Mus musculus Nars1, Asparagine--tRNA ligase, cytoplasmic (entries 1 to 241 of 483)

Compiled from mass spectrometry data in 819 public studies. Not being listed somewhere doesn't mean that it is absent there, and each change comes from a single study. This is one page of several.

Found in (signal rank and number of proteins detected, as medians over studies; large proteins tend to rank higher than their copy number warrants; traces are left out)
- cancer-associated fibroblasts; rank 150 of 5500 (1 study)
- pancreas; rank 170 of 7000 (3 studies, 160 to 280)
- IMG microglial cells; rank 190 of 7700 (2 studies, 160 to 220)
- reticulocytes; rank 99 of 2000 (1 study)
- NSC-34 cells; rank 180 of 6300 (1 study)
- pericytes; rank 170 of 5000 (1 study)
- lung fibroblasts; rank 240 of 7100 (1 study)
- gastruloids; rank 200 of 5000 (1 study)
- reprogrammed hepatocytes; rank 180 of 3800 (1 study)
- Th2 cells; rank 250 of 7200 (1 study)
- E0771 cells; rank 230 of 6000 (1 study)
- tenocytes; rank 240 of 6200 (1 study)
- CLU177 cells; rank 190 of 4100 (1 study)
- LM3 cells; rank 240 of 5800 (1 study)
- Paneth cells (Mus musculus with Salmonella enterica); rank 220 of 4600 (1 study)
- Paneth cells; rank 240 of 4600 (1 study)
- lymph node fibroblastic reticular cells; rank 180 of 2800 (1 study)
- BMA3.1A7 cells; rank 270 of 5500 (1 study)
- ML-1 cells; rank 310 of 7000 (1 study)
- Hepa 1-6 cells; rank 340 of 7800 (1 study)
- cytotoxic T cells; rank 320 of 6600 (5 studies, 290 to 620)
- fibroblasts; rank 320 of 6400 (2 studies, 240 to 400)
- activated CD4+ T cells; rank 270 of 4600 (2 studies, 240 to 300)
- Pfa1 cells; rank 260 of 4100 (1 study)
- MH22a cells; rank 340 of 6300 (1 study)
- submandibular gland; rank 270 of 3900 (1 study)
- small intestine; rank 340 of 6000 (2 studies, 250 to 420)
- muscle satellite cells; rank 230 of 2700 (1 study)
- hippocampal neurons; rank 380 of 7300 (2 studies, 220 to 550)
- NCU10K cells; rank 270 of 3600 (1 study)
- RAW264.7 cells; rank 320 of 4900 (5 studies, 190 to 340)
- embryonic fibroblasts; rank 320 of 4800 (26 studies, middle half 270 to 420)
- skin fibroblasts; rank 340 of 5400 (1 study)
- small cell lung cancer cells; rank 350 of 5700 (1 study)
- lung adenocarcinoma cells; rank 360 of 5500 (1 study)
- CT26 cells; rank 220 of 2100 (1 study)
- Th17 cells; rank 330 of 4600 (2 studies, 310 to 350)
- C2C12 myoblasts; rank 200 of 1700 (1 study)
- pluripotent stem cells; rank 410 of 7000 (1 study)
- RAW264.7 cells (Mus musculus with Streptococcus suis); rank 260 of 2800 (1 study)
- T-cell blasts; rank 320 of 4100 (1 study)
- colon (Mus musculus with Citrobacter rodentium); rank 350 of 4700 (1 study)
- iKras PDAC cells; rank 360 of 5100 (1 study)
- N9 microglia; rank 400 of 6300 (1 study)
- lacrimal gland; rank 200 of 1500 (1 study)
- CGR8 cells; rank 400 of 6000 (1 study)
- spinal cord neural stem cells; rank 390 of 5400 (1 study)
- BV-2 cells; rank 410 of 6000 (5 studies, 270 to 460)
- Hoxb8-FL cells; rank 280 of 2600 (1 study)
- primary neurons; rank 390 of 5000 (2 studies, 210 to 570)
- cultured microglia; rank 460 of 7000 (1 study)
- Ba/F3 cells; rank 390 of 4900 (3 studies, 310 to 460)
- Neuro-2a cells; rank 400 of 5200 (4 studies, 300 to 630)
- neuroblastoma tumor; rank 510 of 8200 (2 studies, 420 to 600)
- TtT/GF cells; rank 250 of 2000 (1 study)
- activated B cells; rank 490 of 7800 (2 studies, 420 to 560)
- AML12 cells; rank 360 of 4100 (3 studies, 200 to 390)
- LLC cells; rank 420 of 5500 (1 study)
- calvarial osteoblasts; rank 400 of 4800 (1 study)
- NIH-3T3 cells; rank 380 of 4300 (9 studies, middle half 330 to 440)
- cortical astrocytes; rank 480 of 6500 (1 study)
- proximal colon; rank 470 of 5900 (1 study)
- CD8+ T cells; rank 500 of 6500 (15 studies, middle half 400 to 740)
- neocortex; rank 440 of 5100 (1 study)
- activated splenocytes; rank 440 of 5000 (1 study)
- MPC3 cells; rank 310 of 2500 (1 study)
- spinal cord macrophages; rank 570 of 8400 (1 study)
- embryonic stem cells; rank 450 of 5000 (25 studies, middle half 340 to 520)
- granulosa cells; rank 360 of 3200 (1 study)
- B16 cells; rank 480 of 5600 (1 study)
- intestinal organoids; rank 440 of 4600 (3 studies, 310 to 500)
- Pfa1 embryonic fibroblasts; rank 280 of 1900 (1 study)
- lineage-negative bone marrow cells; rank 420 of 4000 (1 study)
- hepatocellular carcinoma tumor; rank 220 of 1100 (1 study)
- osteoclasts; rank 390 of 3400 (1 study)
- MutuDC cells; rank 540 of 6400 (1 study)
- lymph node T cells; rank 560 of 7000 (1 study)
- hematopoietic progenitor cells; rank 550 of 6600 (1 study)
- B16-F10 cells; rank 580 of 7400 (1 study)
- MEF cells; rank 490 of 5100 (1 study)
- KPK cells; rank 410 of 3700 (1 study)
- head; rank 520 of 5800 (1 study)
- somites; rank 600 of 7500 (1 study)
- J774A.1 cells; rank 540 of 5900 (1 study)
- sublingual gland; rank 430 of 3900 (1 study)
- glomeruli; rank 690 of 9700 (1 study)
- pancreatic islets; rank 530 of 5700 (6 studies, 180 to 920)
- cortical neurons (Mus musculus with West Nile virus); rank 500 of 4800 (1 study)
- preosteoclasts; rank 530 of 5600 (1 study)
- 3T3-L1 adipocytes; rank 390 of 3000 (1 study)
- anterior presomitic mesoderm; rank 640 of 7500 (1 study)
- lens; rank 410 of 3100 (2 studies, 320 to 490)
- intestinal epithelial cells; rank 630 of 7300 (1 study)
- distal colon; rank 580 of 6000 (1 study)
- hepatoma cells; rank 700 of 8600 (1 study)
- kidney medullary cells; rank 500 of 4200 (1 study)
- spermatocytes; rank 640 of 7000 (1 study)
- thymus; rank 690 of 7800 (3 studies, 640 to 830)
- immortalized macrophages; rank 460 of 3400 (2 studies, 370 to 550)
- dorsal root ganglion; rank 700 of 7900 (3 studies, 570 to 1100)
- γδT17 cells; rank 620 of 6100 (1 study)
- immortalized bone marrow-derived macrophages; rank 530 of 4400 (5 studies, 270 to 560)
- mIMCD-3 cells; rank 560 of 5100 (2 studies, 400 to 720)
- jejunum; rank 540 of 4500 (4 studies, 340 to 880)
- primary myoblasts; rank 570 of 5000 (2 studies, 120 to 1000)
- retinal progenitor cells; rank 550 of 4700 (1 study)
- lens fiber cells; rank 390 of 2300 (1 study)
- diaphragm; rank 640 of 6100 (1 study)
- mini-oocytes; rank 640 of 6000 (1 study)
- neural retina; rank 650 of 6200 (2 studies, 590 to 700)
- spleen; rank 670 of 6600 (11 studies, middle half 530 to 890)
- posterior presomitic mesoderm; rank 720 of 7400 (1 study)
- Hoxb8-derived macrophages; rank 610 of 5100 (2 studies, 560 to 650)
- bone marrow neutrophils; rank 520 of 3700 (4 studies, 460 to 1300)
- paw skin; rank 710 of 6900 (2 studies, 660 to 760)
- cultured hippocampal neurons; rank 570 of 4400 (1 study)
- neural progenitor cells; rank 580 of 4600 (2 studies, 570 to 600)
- cortical neurons; rank 600 of 4900 (9 studies, middle half 460 to 680)
- nucleus pulposus; rank 560 of 4300 (1 study)
- GT1-7 cells; rank 530 of 3700 (1 study)
- midbrain; rank 620 of 5100 (1 study)
- rectus femoris muscle; rank 460 of 2700 (1 study)
- peritoneal macrophages; rank 730 of 6800 (1 study)
- natural killer cells; rank 600 of 4600 (2 studies, 280 to 920)
- corpus callosum; rank 640 of 5100 (2 studies, 600 to 680)
- preCFU-E bone marrow progenitors; rank 600 of 4400 (1 study)
- mixed forebrain culture; rank 520 of 3300 (1 study)
- cardiac endothelial cells; rank 420 of 2100 (1 study)
- prostate; rank 510 of 3100 (2 studies, 480 to 550)
- ventral tegmental area; rank 530 of 3200 (1 study)
- mast cells; rank 760 of 6600 (1 study)
- MII oocytes; rank 670 of 5200 (3 studies, 640 to 1000)
- microglia; rank 700 of 5600 (10 studies, middle half 410 to 900)
- stomach; rank 820 of 7700 (3 studies, 770 to 910)
- embryo head; rank 810 of 7400 (1 study)
- large intestine; rank 810 of 7300 (1 study)
- pancreatic cancer cells; rank 800 of 7100 (1 study)
- C2C12 cells; rank 810 of 7200 (1 study)
- embryo; rank 700 of 5400 (2 studies, 530 to 860)
- inhibitory forebrain neurons; rank 580 of 3800 (1 study)
- small intestine epithelium; rank 620 of 4200 (2 studies, 550 to 690)
- cecum; rank 620 of 4200 (1 study)
- blood basophils; rank 580 of 3700 (1 study)
- muscle stem cells; rank 750 of 5900 (2 studies, 380 to 1100)
- naive CD4+ T cells; rank 580 of 3500 (4 studies, 310 to 990)
- colon; rank 580 of 3300 (12 studies, middle half 480 to 680)
- cortico-hippocampal neurons; rank 620 of 3800 (1 study)
- C2C12 myotubes; rank 610 of 3700 (4 studies, 280 to 1500)
- blood progenitor cells; rank 920 of 8300 (1 study)
- bone marrow-derived macrophages; rank 600 of 3500 (12 studies, middle half 530 to 700)
- late 2-cell embryo; rank 740 of 5200 (2 studies, 560 to 920)
- activated T cells; rank 490 of 2300 (1 study)
- blood myeloid cells; rank 810 of 6000 (1 study)
- ileum; rank 420 of 1600 (3 studies, 360 to 580)
- mammary tumor cells; rank 560 of 2800 (2 studies, 150 to 960)
- leukemia stem cells; rank 830 of 6100 (2 studies, 420 to 1200)
- lung tumor; rank 760 of 5000 (2 studies, 660 to 860)
- pulmonary artery smooth muscle cells; rank 510 of 2200 (1 study)
- bEnd.3 cells; rank 800 of 5300 (2 studies, 590 to 1000)
- thoracic aorta; rank 980 of 7900 (1 study)
- liver sinusoidal endothelial cells; rank 890 of 6500 (1 study)
- neural stem cells; rank 700 of 4000 (3 studies, 540 to 840)
- hippocampus; rank 730 of 4200 (44 studies, middle half 590 to 940)
- T cells; rank 880 of 6100 (3 studies, 350 to 990)
- brain; rank 770 of 4700 (44 studies, middle half 550 to 860)
- late 1-cell embryo; rank 820 of 5200 (2 studies, 590 to 1000)
- spermatogonia; rank 870 of 5900 (2 studies, 830 to 910)
- olfactory bulb; rank 810 of 5200 (2 studies, 720 to 910)
- AML cells; rank 840 of 5600 (1 study)
- cerebral cortex; rank 750 of 4400 (16 studies, middle half 610 to 1100)
- liver; rank 780 of 4800 (86 studies, middle half 630 to 1000)
- spleen T cells; rank 660 of 3300 (1 study)
- calvaria; rank 770 of 4600 (1 study)
- pre-B cells; rank 620 of 3000 (2 studies, 400 to 850)
- blastocyst; rank 740 of 4200 (5 studies, 210 to 960)
- bone marrow inflammatory monocytes; rank 940 of 6700 (1 study)
- spinal cord stem cell cultures; rank 810 of 4900 (1 study)
- bone marrow pro/pre-B cells; rank 740 of 4200 (1 study)
- colon epithelial cells; rank 800 of 4700 (5 studies, 240 to 1100)
- forearm bone; rank 930 of 6400 (1 study)
- preMegE bone marrow progenitors; rank 750 of 4200 (1 study)
- pancreatic cancer organoids; rank 840 of 5100 (1 study)
- cardiac outflow tract; rank 930 of 6200 (1 study)
- cortex; rank 680 of 3400 (4 studies, 500 to 1500)
- colon epithelium (Mus musculus with Citrobacter rodentium); rank 940 of 6300 (1 study)
- podocytes; rank 880 of 5500 (2 studies, 320 to 1400)
- femur; rank 950 of 6200 (1 study)
- CD4+ T cells; rank 940 of 6100 (9 studies, middle half 650 to 1100)
- adipose tissue; rank 970 of 6500 (1 study)
- primary hepatocytes; rank 850 of 4900 (2 studies, 720 to 980)
- forebrain excitatory neurons; rank 830 of 4700 (1 study)
- muscle; rank 720 of 3500 (2 studies, 640 to 800)
- gonadal white adipocytes; rank 1100 of 7600 (1 study)
- Hoxb8 progenitor cells; rank 860 of 4800 (1 study)
- pelvis; rank 970 of 6100 (1 study)
- peritoneal mast cells; rank 860 of 4700 (1 study)
- peritoneal exudate cells; rank 870 of 4700 (1 study)
- ileum (Mus musculus with Schistosoma mansoni); rank 420 of 1100 (1 study)
- hematopoietic stem cells; rank 900 of 5100 (2 studies, 780 to 1000)
- alveolar macrophages; rank 810 of 4000 (1 study)
- subcutaneous adipose tissue; rank 1000 of 6200 (2 studies, 970 to 1100)
- sperm; rank 870 of 4600 (2 studies, 710 to 1000)
- bone marrow; rank 880 of 4400 (4 studies, 410 to 1200)
- hepatocytes; rank 830 of 3900 (5 studies, 280 to 2200)
- spleen B cells; rank 1000 of 5900 (2 studies, 880 to 1100)
- full-grown oocytes; rank 750 of 3200 (2 studies, 720 to 770)
- retina; rank 730 of 3100 (15 studies, middle half 440 to 890)
- triceps brachii muscle; rank 590 of 2000 (1 study)
- skeletal muscle; rank 780 of 3500 (14 studies, middle half 690 to 930)
- kidney glomerulus; rank 1200 of 8800 (1 study)
- prefrontal cortex; rank 1000 of 5600 (4 studies, 520 to 1700)
- frontal cortex; rank 990 of 5400 (2 studies, 960 to 1000)
- round spermatids; rank 1100 of 6100 (2 studies, 940 to 1200)
- splenic red pulp macrophages; rank 1100 of 6400 (1 study)
- synovial fluid; rank 600 of 2000 (1 study)
- bone marrow-derived dendritic cells; rank 730 of 2900 (2 studies, 500 to 960)
- sciatic nerve; rank 1100 of 6400 (5 studies, 390 to 1200)
- RIL-175 cells; rank 600 of 1900 (1 study)
- embryonic cerebral cortex; rank 1100 of 6200 (2 studies, 950 to 1200)
- pancreatic epithelial cells; rank 1000 of 5400 (1 study)
- kidney; rank 990 of 5100 (25 studies, middle half 940 to 1100)
- testis; rank 1100 of 5900 (7 studies, 870 to 1600)
- medial forebrain bundle; rank 540 of 1500 (1 study)
- gastric epithelial cells; rank 920 of 4400 (1 study)
- oocytes and preimplantation embryos; rank 720 of 2600 (1 study)
- naive CD8+ T cells; rank 970 of 4700 (2 studies, 550 to 1400)
- MIN6 cells; rank 1100 of 5600 (2 studies, 1000 to 1100)
- striatum; rank 1000 of 5100 (9 studies, middle half 900 to 1200)
- ovary; rank 1200 of 6900 (2 studies, 1000 to 1300)
- alveolar type 2 cells; rank 870 of 3700 (1 study)
- hypothalamus; rank 890 of 3900 (9 studies, middle half 560 to 980)
- astrocytes; rank 1200 of 6800 (2 studies, 590 to 1800)
- cerebellum; rank 970 of 4500 (10 studies, middle half 810 to 1200)
- fetal liver HSPCs; rank 890 of 3800 (1 study)
- intestine; rank 1300 of 7600 (3 studies, 570 to 1400)
- ventral mesencephalon; rank 560 of 1500 (1 study)
- cortical thymic epithelial cells; rank 800 of 2900 (1 study)
- bone marrow monocytes; rank 940 of 4100 (1 study)
- thalamus; rank 570 of 1500 (1 study)
- oocytes; rank 880 of 3600 (5 studies, 440 to 1700)
- gastrocnemius muscle; rank 860 of 3400 (5 studies, 770 to 970)